**Plasmodium falciparum PF3D7_0312800 – 60S ribosomal protein L26, putative**

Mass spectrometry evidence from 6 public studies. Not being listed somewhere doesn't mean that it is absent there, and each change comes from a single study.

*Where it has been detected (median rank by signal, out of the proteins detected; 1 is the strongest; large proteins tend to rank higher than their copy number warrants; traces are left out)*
- asexual blood stage (Plasmodium falciparum with Homo sapiens): #200 of 5900 (1 study)
- cultured cells: #250 of 3800 (2 studies, 170 to 320)
- gametocytes: #530 of 4300 (1 study)
- cultured cells (Plasmodium falciparum with Homo sapiens): #440 of 2500 (1 study)
- stage V gametocytes: #500 of 2300 (1 study)

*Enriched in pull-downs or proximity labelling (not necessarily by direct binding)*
- anti-GFP immunoprecipitates from soluble extracts of Plasmodium falciparum 3D7 late trophozoites and schizonts | GEXP15-HA-GFP IP vs parental strain IP | 2.9-fold (n=3)